Title: Dolichol-phosphate mannosyltransferase subunit 1 (dpm1) in Danio rerio

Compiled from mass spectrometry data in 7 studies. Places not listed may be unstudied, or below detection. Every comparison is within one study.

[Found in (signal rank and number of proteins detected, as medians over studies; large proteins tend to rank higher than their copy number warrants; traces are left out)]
- liver  no. 1100 of 5200 (1 study)
- PAC2 cells  no. 1300 of 6400 (1 study)
- gastrointestinal tract  no. 1100 of 1700 (1 study)
- embryo  no. 1800 of 3800 (1 study)
- sperm  no. 2600 of 4700 (1 study)
- ventricle  no. 2700 of 5000 (1 study)
- atrium  no. 2800 of 5300 (1 study)
- larval trunk  no. 3200 of 5700 (1 study)